# SYAP1 – BSD domain-containing protein in Gallus gallus

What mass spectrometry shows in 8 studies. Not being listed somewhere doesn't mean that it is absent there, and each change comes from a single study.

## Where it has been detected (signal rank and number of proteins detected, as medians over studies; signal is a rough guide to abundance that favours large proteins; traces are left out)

- embryonic fibroblasts: rank 1100 of 2300 (1 study)
- DT40 cells: rank 2100 of 6100 (1 study)
- brain: rank 2900 of 6300 (1 study)
- midbrain: rank 3100 of 5800 (1 study)
- bursa of Fabricius (Gallus gallus with Reticuloendotheliosis virus): rank 3300 of 5600 (1 study)
- chondrogenic micromass culture: rank 3900 of 5900 (1 study)

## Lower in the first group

- chondrogenic micromass cultures from chicken embryonic limb bud chondroprogenitor cells; day 15 vs day 1 of chondrogenic culture: 3.6-fold (n=3)

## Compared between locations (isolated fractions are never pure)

- Gallus gallus embryo cells; migrasomes (collagen) vs cell body: 2.2-fold lower (n=3)
- Gallus gallus embryo cells; migrasomes (trypsin) vs cell body: 2.2-fold lower (n=2)

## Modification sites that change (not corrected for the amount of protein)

- S7 phosphorylation (F1NI13): chicken embryos (blastoderm); cold storage at 16 °C for 1 day vs fresh: 1.7-fold lower (n=3)
- S7 phosphorylation (F1NI13): chicken embryos (blastoderm); diapause (cold storage at 16 °C for about a week) vs fresh: 1.5-fold lower (n=3)
- T253 phosphorylation (F1NI13): chicken embryos (blastoderm); 4 h incubation at 37.8 °C vs diapause: 1.5-fold higher (n=3)